**Plasmodium falciparum Uncharacterized protein (PF3D7_1426800)**

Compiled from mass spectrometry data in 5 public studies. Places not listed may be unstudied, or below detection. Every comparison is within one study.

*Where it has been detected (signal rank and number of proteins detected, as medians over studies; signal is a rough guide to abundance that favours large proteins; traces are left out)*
- asexual blood stage (Plasmodium falciparum with Homo sapiens): #2200 of 5900 (1 study)
- gametocytes: #2000 of 4300 (1 study)
- cultured cells: #1900 of 3800 (2 studies)

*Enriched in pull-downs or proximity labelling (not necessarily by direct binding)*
- PhIL1-BirA-GFP with biotin vs wild-type 3D7 with biotin — streptavidin pull-downs from Plasmodium falciparum PfPhIL1-BirA-GFP blood-stage parasites vs streptavidin pull-downs from Plasmodium falciparum 3D7 blood-stage parasites — 2.3x (n=2)
- PfSAMS-GFP-BirA pull-down vs wild-type NF54 control pull-down — streptavidin pull-downs from schizont-stage Plasmodium falciparum NF54 parasites cultured in human erythrocytes — quantified only in PfSAMS BioID (n=3)